**Caenorhabditis elegans Transducer of Cdc42-dependent actin assembly protein 1 homolog (toca-1)**

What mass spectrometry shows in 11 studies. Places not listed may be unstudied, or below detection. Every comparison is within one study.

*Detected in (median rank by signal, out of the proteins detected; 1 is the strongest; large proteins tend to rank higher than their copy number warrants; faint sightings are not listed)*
  young adult: #1800 of 5400 (1 study)
  whole animal: #2600 of 5500 (2 studies, 2100 to 3100)
  L4 larva: #3100 of 6000 (1 study)
  whole body: #3000 of 5300 (3 studies, 2600 to 3500)
  whole organism: #3100 of 5100 (3 studies, 2000 to 3600)

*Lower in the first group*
  whole daf-2(e1370) mutant Caenorhabditis elegans larvae; L3 larvae (exiting dauer) vs dauer larvae: quantified only in dauer (n=3)
  1-day-old adult Caenorhabditis elegans wild-type worms; cisplatin (300 ug/ml, 6 h) vs untreated: 1.5-fold (n=4)

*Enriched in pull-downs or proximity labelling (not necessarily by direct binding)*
  streptavidin pull-downs of biotinylated proteins from whole Caenorhabditis elegans animals; DAF-16::TurboID pull-down vs control line pull-down, wild-type background: 26-fold (n=3)